**C6SYQ5 GLTP domain-containing protein, Glycine max**

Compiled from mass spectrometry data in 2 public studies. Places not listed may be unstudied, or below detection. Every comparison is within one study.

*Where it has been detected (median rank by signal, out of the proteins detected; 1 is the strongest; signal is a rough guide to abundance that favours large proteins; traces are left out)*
- radicle | #1200 of 3100 (1 study)
- root | #2400 of 5500 (1 study)

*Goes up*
- flooding (2 days) vs non-flooded, in wild type, in roots including hypocotyl of 4-day-old soybean seedlings, cultivar Enrei: 1.6-fold (n=3)

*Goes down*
- 50 mM CaCl2 vs water, in radicles of germinating soybean seeds: 2.2-fold (n=3)